**Macaca mulatta SLC25A13, Electrogenic aspartate/glutamate antiporter SLC25A13, mitochondrial**

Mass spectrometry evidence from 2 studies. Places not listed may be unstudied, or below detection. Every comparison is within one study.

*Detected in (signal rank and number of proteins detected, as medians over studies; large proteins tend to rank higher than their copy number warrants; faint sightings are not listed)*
- liver [rank 240 of 4900 (1 study)]
- kidney [rank 370 of 5900 (1 study)]
- heart [rank 420 of 3300 (1 study)]
- femoral artery [rank 520 of 3500 (1 study)]
- frontal pole [rank 740 of 6000 (1 study)]
- supramarginal gyrus [rank 800 of 6200 (1 study)]
- hippocampus [rank 840 of 5800 (1 study)]
- skeletal muscle [rank 560 of 2000 (1 study)]
- adrenal gland [rank 1200 of 7100 (1 study)]
- superior temporal gyrus [rank 1100 of 6000 (1 study)]
- pituitary gland [rank 1400 of 7200 (1 study)]
- stomach [rank 1300 of 6600 (1 study)]
- duodenum [rank 1500 of 5900 (1 study)]
- primary visual cortex [rank 680 of 1200 (1 study)]
- cecum [rank 1600 of 6500 (1 study)]
- thyroid gland [rank 1400 of 5000 (1 study)]
- pancreas [rank 1900 of 5300 (1 study)]
- facial skin [rank 1600 of 3400 (1 study)]
- hypothalamus [rank 2200 of 6100 (1 study)]
- ileocecum [rank 2100 of 5300 (1 study)]
- skin of back [rank 2100 of 5300 (1 study)]
- carotid artery [rank 2000 of 4500 (1 study)]
- fallopian tube [rank 2600 of 6400 (1 study)]
- femoral vein [rank 1900 of 3300 (1 study)]
- uterus [rank 2400 of 4800 (1 study)]
- thymus [rank 2900 of 6800 (1 study)]
- lung [rank 3100 of 6200 (1 study)]
- spleen [rank 3500 of 6400 (1 study)]